# Chlorocebus sabaeus P4HA1 Prolyl 4-hydroxylase subunit alpha 1 [A0A0D9R8E6]

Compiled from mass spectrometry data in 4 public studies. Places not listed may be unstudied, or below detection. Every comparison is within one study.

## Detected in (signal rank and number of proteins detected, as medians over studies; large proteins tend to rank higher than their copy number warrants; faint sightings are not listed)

- Vero E6 cells (Chlorocebus sabaeus with Severe acute respiratory syndrome coronavirus 2)	rank 640 of 4400 (3 studies, 470 to 750)
- COS-7 cells	rank 1400 of 7900 (1 study)
- Vero E6 cells	rank 1200 of 5100 (2 studies, 750 to 1700)